== Chlorocebus sabaeus A0A0D9RQC9 (Protein kinase domain-containing protein) ==

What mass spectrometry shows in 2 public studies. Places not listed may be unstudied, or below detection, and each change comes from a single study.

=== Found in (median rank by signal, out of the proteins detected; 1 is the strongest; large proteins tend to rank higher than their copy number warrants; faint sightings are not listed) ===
- COS-7 cells — #3900 of 7900 (1 study)
- Vero E6 cells — #3700 of 6100 (1 study)
- Vero E6 cells (Chlorocebus sabaeus with Severe acute respiratory syndrome coronavirus 2) — #3900 of 6100 (1 study)